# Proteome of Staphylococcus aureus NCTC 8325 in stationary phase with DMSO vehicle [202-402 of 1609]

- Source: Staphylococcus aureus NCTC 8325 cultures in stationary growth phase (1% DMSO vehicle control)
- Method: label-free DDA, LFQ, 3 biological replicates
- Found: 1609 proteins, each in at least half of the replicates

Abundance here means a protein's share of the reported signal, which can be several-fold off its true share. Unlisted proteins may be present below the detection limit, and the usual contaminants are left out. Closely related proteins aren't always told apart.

202. odhB (Dihydrolipoyllysine-residue succinyltransferase component of 2-oxoglutarate dehydrogenase complex) — 0.11%
203. glyQS (Glycine--tRNA ligase) — 0.11%
204. gcvH (Glycine cleavage system H protein) — 0.11%
205. SAOUHSC_02161 (MHC class II analog protein) — 0.11%
206. SAOUHSC_00675 (Probable transcriptional regulatory protein SAOUHSC_00675) — 0.1%
207. sarA (Transcriptional regulator SarA) — 0.1%
208. SAOUHSC_01747 (Preprotein translocase, YajC subunit) — 0.1%
209. ezrA (Septation ring formation regulator EzrA) — 0.1%
210. hemB (Delta-aminolevulinic acid dehydratase) — 0.1%
211. tarI (Ribitol-5-phosphate cytidylyltransferase 1) — 0.1%
212. SAOUHSC_02860 (HMG-CoA synthase, putative) — 0.1%
213. infC (Translation initiation factor IF-3) — 0.099%
214. trxA (Thioredoxin) — 0.098%
215. ftsA (Cell division protein FtsA) — 0.098%
216. luxS (S-ribosylhomocysteine lyase) — 0.097%
217. odhA (2-oxoglutarate dehydrogenase E1 component) — 0.097%
218. clpC (ATP-dependent Clp protease ATP-binding subunit ClpC) — 0.096%
219. SAOUHSC_00848 (SufBD_N domain-containing protein) — 0.095%
220. ahpF (Alkyl hydroperoxide reductase subunit F) — 0.094%
221. SAOUHSC_01407 (5-bromo-4-chloroindolyl phosphate hydrolase) — 0.094%
222. SAOUHSC_01884 (Proline dehydrogenase) — 0.094%
223. SAOUHSC_01907 (Aldo_ket_red domain-containing protein) — 0.093%
224. adk (Adenylate kinase) — 0.092%
225. secA1 (Protein translocase subunit SecA 1) — 0.091%
226. rpmG1 (Large ribosomal subunit protein bL33A) — 0.091%
227. rnj1 (Ribonuclease J 1) — 0.091%
228. SAOUHSC_01721 (UPF0297 protein SAOUHSC_01721) — 0.09%
229. argS (Arginine--tRNA ligase) — 0.089%
230. SAOUHSC_01626 (Proline dipeptidase, putative) — 0.088%
231. prfA (Peptide chain release factor 1) — 0.088%
232. recA (Protein RecA) — 0.088%
233. SAOUHSC_00835 (Arsenate reductase) — 0.088%
234. SAOUHSC_01719 (UPF0473 protein SAOUHSC_01719) — 0.087%
235. pyrG (CTP synthase) — 0.087%
236. hutI (Imidazolonepropionase) — 0.087%
237. SAOUHSC_01064 (Pyruvate carboxylase) — 0.087%
238. pnp (Polyribonucleotide nucleotidyltransferase) — 0.087%
239. SAOUHSC_02381 (Ferritin domain-containing protein) — 0.086%
240. guaA (GMP synthase [glutamine-hydrolyzing]) — 0.086%
241. obg (GTPase Obg) — 0.085%
242. hemL1 (Glutamate-1-semialdehyde 2,1-aminomutase 1) — 0.085%
243. tpx (Thiol peroxidase) — 0.085%
244. ssaA2 (Staphylococcal secretory antigen ssaA2) — 0.085%
245. lysS (Lysine--tRNA ligase) — 0.084%
246. rnj2 (Ribonuclease J 2) — 0.084%
247. gpmI (2,3-bisphosphoglycerate-independent phosphoglycerate mutase) — 0.084%
248. gcvPB (Probable glycine dehydrogenase (decarboxylating) subunit 2) — 0.084%
249. SAOUHSC_00553 (3-hexulose-6-phosphate synthase) — 0.084%
250. SAOUHSC_01838 (Serine protease HtrA-like) — 0.083%
251. fumC (Fumarate hydratase class II) — 0.082%
252. fabH (Beta-ketoacyl-[acyl-carrier-protein] synthase III) — 0.082%
253. SAOUHSC_00845 (UPF0337 protein SAOUHSC_00845) — 0.081%
254. SAOUHSC_00482 (Septum formation initiator family protein) — 0.081%
255. SAOUHSC_02430 (ABC transporter periplasmic binding protein, putative) — 0.081%
256. hchA (Protein/nucleic acid deglycase HchA) — 0.08%
257. atpG (ATP synthase gamma chain) — 0.08%
258. cdr (Coenzyme A disulfide reductase) — 0.079%
259. SAOUHSC_02954 (Putative hemin import ATP-binding protein HrtA) — 0.079%
260. SAOUHSC_01673 (PhoH domain-containing protein) — 0.078%
261. srrA (Transcriptional regulatory protein SrrA) — 0.078%
262. leuS (Leucine--tRNA ligase) — 0.078%
263. SAOUHSC_01430 (Phosphotransferase system enzyme IIA, putative) — 0.078%
264. SAOUHSC_01158 (DivIVA domain-containing protein) — 0.078%
265. ebpS (Elastin-binding protein EbpS) — 0.077%
266. msrB (Peptide methionine sulfoxide reductase MsrB) — 0.077%
267. hemC (Porphobilinogen deaminase) — 0.077%
268. SAOUHSC_02265 (Accessory gene regulator protein A) — 0.077%
269. tarJ (Ribulose-5-phosphate reductase 1) — 0.076%
270. SAOUHSC_02372 (DUF2750 domain-containing protein) — 0.076%
271. SAOUHSC_02666 (DUF4889 domain-containing protein) — 0.075%
272. SAOUHSC_02241 (Uncharacterized leukocidin-like protein 1) — 0.074%
273. SAOUHSC_01861 (Glutamyl aminopeptidase) — 0.074%
274. SAOUHSC_01810 (NADP-dependent malic enzyme, putative) — 0.073%
275. murG (UDP-N-acetylglucosamine--N-acetylmuramyl-(pentapeptide) pyrophosphoryl-undecaprenol N-acetylglucosamine transferase) — 0.073%
276. SAOUHSC_00562 (Phosphomethylpyrimidine kinase) — 0.073%
277. SAOUHSC_02423 (Probable uridylyltransferase SAOUHSC_02423) — 0.072%
278. SAOUHSC_01868 (Putative dipeptidase SAOUHSC_01868) — 0.072%
279. gltX (Glutamate--tRNA ligase) — 0.071%
280. clpX (ATP-dependent Clp protease ATP-binding subunit ClpX) — 0.071%
281. azo1 (FMN-dependent NADPH-azoreductase) — 0.071%
282. spoVG (Putative septation protein SpoVG) — 0.071%
283. efp (Elongation factor P) — 0.071%
284. rpoE (Probable DNA-directed RNA polymerase subunit delta) — 0.07%
285. gpsB (Cell cycle protein GpsB) — 0.07%
286. rsbV (Anti-sigma-B factor antagonist) — 0.069%
287. ald2 (Alanine dehydrogenase 2) — 0.069%
288. SAOUHSC_00308 (Lipoate--protein ligase) — 0.068%
289. SAOUHSC_02665 (Putative_PNPOx domain-containing protein) — 0.068%
290. SAOUHSC_00204 (Nitric oxide dioxygenase) — 0.068%
291. SAOUHSC_02158 (Aminotran_1_2 domain-containing protein) — 0.067%
292. SAOUHSC_00851 (Iron-sulfur cluster assembly SufBD family protein SAOUHSC_00851) — 0.067%
293. SAOUHSC_01138 (Uncharacterized N-acetyltransferase SAOUHSC_01138) — 0.067%
294. rbfA (Ribosome-binding factor A) — 0.067%
295. SAOUHSC_01594 (Aldo_ket_red domain-containing protein) — 0.066%
296. gatC (Aspartyl/glutamyl-tRNA(Asn/Gln) amidotransferase subunit C) — 0.066%
297. SAOUHSC_01054 (UPF0637 protein SAOUHSC_01054) — 0.066%
298. grpE (Protein GrpE) — 0.065%
299. arcC1 (Carbamate kinase 1) — 0.065%
300. isaA (Probable transglycosylase IsaA) — 0.065%
301. argR (Arginine repressor) — 0.065%
302. rpmG2 (Large ribosomal subunit protein bL33B) — 0.064%
303. ileS (Isoleucine--tRNA ligase) — 0.064%
304. SAOUHSC_00536 (Branched-chain-amino-acid aminotransferase) — 0.063%
305. SAOUHSC_01433 (DegV family protein) — 0.062%
306. SAOUHSC_01860 (Thioredoxin domain-containing protein) — 0.061%
307. SAOUHSC_02778 (Uncharacterized oxidoreductase SAOUHSC_02778) — 0.061%
308. SAOUHSC_01612 (2-oxoisovalerate dehydrogenase, E1 component, beta subunit, putative) — 0.061%
309. nusG (Transcription termination/antitermination protein NusG) — 0.061%
310. SAOUHSC_00153 (Indolepyruvate decarboxylase, putative) — 0.06%
311. SAOUHSC_00457 (MTS domain-containing protein) — 0.06%
312. SAOUHSC_01812 (Uncharacterized protein) — 0.06%
313. pyrH (Uridylate kinase) — 0.059%
314. SAOUHSC_02947 (Sulfite reductase (NADPH) flavoprotein alpha-component, putative) — 0.059%
315. SAOUHSC_02087 (Conserved hypothetical phage protein) — 0.059%
316. SAOUHSC_01587 (Pseudouridine synthase) — 0.059%
317. SAOUHSC_01198 (Malonyl CoA-acyl carrier protein transacylase) — 0.058%
318. purC (Phosphoribosylaminoimidazole-succinocarboxamide synthase) — 0.058%
319. SAOUHSC_01487 (Menaquinone biosynthesis methyltransferase, putative) — 0.057%
320. ptsG (PTS system glucose-specific EIICBA component) — 0.057%
321. SAOUHSC_02568 (bPH_3 domain-containing protein) — 0.057%
322. ychF (Ribosome-binding ATPase YchF) — 0.057%
323. bipA (50S ribosomal subunit assembly factor BipA) — 0.056%
324. rpoY (DNA-directed RNA polymerase subunit epsilon) — 0.056%
325. SAOUHSC_01968 (HIT domain-containing protein) — 0.055%
326. SAOUHSC_01284 (Aminotransferase class I/II-fold pyridoxal phosphate-dependent enzyme) — 0.055%
327. SAOUHSC_01282 (Glutathione peroxidase) — 0.055%
328. def (Peptide deformylase) — 0.055%
329. purB (Adenylosuccinate lyase) — 0.055%
330. dnaA (Chromosomal replication initiator protein DnaA) — 0.055%
331. SAOUHSC_00937 (Oligoendopeptidase F) — 0.055%
332. SAOUHSC_01467 (Penicillin-binding protein 2) — 0.055%
333. dltA (D-alanine--D-alanyl carrier protein ligase) — 0.054%
334. SAOUHSC_00228 (Glycosyltransferase family 2 protein) — 0.054%
335. SAOUHSC_00963 (Lipoate--protein ligase) — 0.054%
336. SAOUHSC_01711 (AHS2 domain-containing protein) — 0.053%
337. SAOUHSC_02544 (Molybdenum cofactor biosynthesis protein B) — 0.053%
338. SAOUHSC_01362 (Tautomerase) — 0.053%
339. SAOUHSC_02827 (Uncharacterized protein) — 0.052%
340. zwf (Glucose-6-phosphate 1-dehydrogenase) — 0.052%
341. SAOUHSC_01622 (Alkaline shock protein 23) — 0.052%
342. SAOUHSC_02014 (Cytosolic protein) — 0.051%
343. pheT (Phenylalanine--tRNA ligase beta subunit) — 0.051%
344. ffh (Signal recognition particle protein) — 0.051%
345. SAOUHSC_01858 (tRNA-binding domain-containing protein) — 0.051%
346. SAOUHSC_00830 (N-acetyltransferase domain-containing protein) — 0.051%
347. metG (Methionine--tRNA ligase) — 0.051%
348. SAOUHSC_02145 (Uncharacterized protein) — 0.051%
349. SAOUHSC_02582 (Putative formate dehydrogenase SAOUHSC_02582) — 0.051%
350. SAOUHSC_01867 (D-alanine aminotransferase) — 0.051%
351. gyrB (DNA gyrase subunit B) — 0.051%
352. rny (Ribonuclease Y) — 0.05%
353. SAOUHSC_02152 (ABC transporter, ATP-binding protein, putative) — 0.05%
354. clpB (Chaperone protein ClpB) — 0.05%
355. SAOUHSC_01415 (VOC domain-containing protein) — 0.05%
356. SAOUHSC_01192 (Alkaline shock protein 23) — 0.05%
357. SAOUHSC_02218 (Conserved hypothetical phage protein) — 0.05%
358. SAOUHSC_00743 (Ribonucleoside-diphosphate reductase) — 0.05%
359. gyrA (DNA gyrase subunit A) — 0.05%
360. SAOUHSC_01051 (DUF4064 domain-containing protein) — 0.049%
361. SAOUHSC_00483 (S1 RNA binding domain protein) — 0.049%
362. dnaE (DNA polymerase III subunit alpha) — 0.049%
363. SAOUHSC_01969 (YtxH domain-containing protein) — 0.049%
364. SAOUHSC_00489 (Dihydropteroate synthase) — 0.049%
365. SAOUHSC_01782 (Nudix hydrolase domain-containing protein) — 0.048%
366. xpt (Xanthine phosphoribosyltransferase) — 0.048%
367. rex (Redox-sensing transcriptional repressor Rex) — 0.048%
368. cshB (DEAD-box ATP-dependent RNA helicase CshB) — 0.048%
369. SAOUHSC_01601 (Alpha-amylase) — 0.047%
370. SAOUHSC_00686 (Uncharacterized protein) — 0.047%
371. SAOUHSC_02844 (Abhydrolase_3 domain-containing protein) — 0.047%
372. tyrS (Tyrosine--tRNA ligase) — 0.047%
373. der (GTPase Der) — 0.047%
374. SAOUHSC_01646 (Glucokinase) — 0.047%
375. hprK (HPr kinase/phosphorylase) — 0.047%
376. glmU (Bifunctional protein GlmU) — 0.046%
377. SAOUHSC_00467 (Hypoxanthine-guanine phosphoribosyltransferase) — 0.046%
378. SAOUHSC_01576 (Exonuclease family) — 0.046%
379. SAOUHSC_01438 (Nfu_N domain-containing protein) — 0.046%
380. argG (Argininosuccinate synthase) — 0.046%
381. scn (Staphylococcal complement inhibitor) — 0.045%
382. ftsH (ATP-dependent zinc metalloprotease FtsH) — 0.045%
383. cvfB (Conserved virulence factor B) — 0.045%
384. sbi (Immunoglobulin-binding protein Sbi) — 0.045%
385. SAOUHSC_02417 (Iron-sulfur cluster carrier protein) — 0.045%
386. SAOUHSC_01392 (ABC transporter, ATP-binding protein, putative) — 0.045%
387. cshA (DEAD-box ATP-dependent RNA helicase CshA) — 0.044%
388. plsX (Phosphate acyltransferase) — 0.044%
389. SAOUHSC_01999 (NADH-dependent peroxiredoxin) — 0.044%
390. SAOUHSC_02820 (ABC transporter domain-containing protein) — 0.043%
391. trpS (Tryptophan--tRNA ligase) — 0.043%
392. SAOUHSC_00485 (Hypoxanthine phosphoribosyltransferase) — 0.043%
393. SAOUHSC_01180 (Lipoprotein) — 0.043%
394. pepT (Peptidase T) — 0.043%
395. saeR (Response regulator SaeR) — 0.043%
396. SAOUHSC_02143 (Uncharacterized protein SAOUHSC_02143) — 0.043%
397. scdA (Iron-sulfur cluster repair protein ScdA) — 0.043%
398. SAOUHSC_01434 (Dihydrofolate reductase) — 0.043%
399. SAOUHSC_02613 (MOSC domain-containing protein) — 0.043%
400. SAOUHSC_00655 (DhaK domain-containing protein) — 0.043%
401. SAOUHSC_02859 (3-hydroxy-3-methylglutaryl coenzyme A reductase) — 0.042%
402. SAOUHSC_01323 (Cof-type HAD-IIB family hydrolase) — 0.042%